== chdC (Coproheme decarboxylase) in Mycolicibacterium smegmatis ==

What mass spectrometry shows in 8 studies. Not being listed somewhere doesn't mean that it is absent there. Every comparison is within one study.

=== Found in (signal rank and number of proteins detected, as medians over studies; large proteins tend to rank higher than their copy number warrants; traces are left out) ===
cultured cells; rank 340 of 2800 (7 studies, 140 to 650)

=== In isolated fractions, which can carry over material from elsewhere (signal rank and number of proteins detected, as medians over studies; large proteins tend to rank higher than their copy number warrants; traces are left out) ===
cultured cells, soluble fraction; rank 200 of 1600 (1 study)
cultured cells, ribosomes; rank 320 of 3100 (1 study)